# alphaCOP (Coatomer subunit alpha), Drosophila melanogaster

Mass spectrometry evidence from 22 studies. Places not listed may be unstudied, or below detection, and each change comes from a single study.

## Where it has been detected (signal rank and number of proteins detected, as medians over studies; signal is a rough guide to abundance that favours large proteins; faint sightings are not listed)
  S2R+ cells [#32 of 4200 (1 study)]
  male accessory gland [#92 of 1500 (1 study)]
  S2 cells (Drosophila melanogaster with Cricket paralysis virus) [#130 of 1400 (1 study)]
  midgut [#140 of 1400 (3 studies, 120 to 680)]
  S2 cells [#150 of 1400 (1 study)]
  testis [#560 of 5700 (1 study)]
  prepupa [#720 of 6900 (1 study)]
  trachea [#240 of 700 (1 study)]
  larva [#650 of 5100 (2 studies, 600 to 700)]
  head [#680 of 5300 (3 studies, 620 to 910)]
  whole body [#740 of 3100 (3 studies, 250 to 1200)]
  flight muscle [#690 of 2200 (1 study)]
  embryo [#660 of 1600 (1 study)]
  female reproductive tract [#740 of 1700 (1 study)]

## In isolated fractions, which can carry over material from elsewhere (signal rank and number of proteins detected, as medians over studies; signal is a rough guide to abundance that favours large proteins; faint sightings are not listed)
  S2 cells, lipid droplets [#36 of 4100 (1 study)]
  L2-4 cells, soluble nuclear extract [#430 of 3800 (1 study)]
  L2-4 cells, cytoplasm [#490 of 3300 (1 study)]
  L2-4 cells, membranes [#530 of 3900 (1 study)]
  Kc167 cells, nucleus [#520 of 3600 (1 study)]
  embryo, nucleus [#520 of 3600 (1 study)]
  L2-4 cells, chromatin [#690 of 3400 (1 study)]
  L2-4 cells, final pellet [#680 of 3300 (1 study)]

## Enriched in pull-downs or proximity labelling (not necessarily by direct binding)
  Sickie co-immunoprecipitation vs mCherry control [co-immunoprecipitates from Drosophila melanogaster tissue]: quantified only in Sickie pull-down (n=3)
  Myc-Mkrn1 pull-down vs Myc-GFP pull-down [anti-Myc pull-downs from Drosophila S2R+ cells]: 2.9-fold (n=3, technical repeats)
  Myc-GFP-Hakai long pull-down vs Myc-GFP alone [GFP-trap pull-downs from Drosophila S2R+ cells]: 6.7-fold (n=2)
  Myc-GFP-Hakai short pull-down vs Myc-GFP alone [GFP-trap pull-downs from Drosophila S2R+ cells]: 4.7-fold (n=2)